rps8b – 40S ribosomal protein S8, Danio rerio

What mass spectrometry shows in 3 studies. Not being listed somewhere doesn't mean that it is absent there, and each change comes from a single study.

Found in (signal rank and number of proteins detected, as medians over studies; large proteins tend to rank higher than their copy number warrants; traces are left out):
• embryo: no. 260 of 1500 (1 study)
• eye: no. 940 of 2700 (1 study)
• liver: no. 1400 of 5200 (1 study)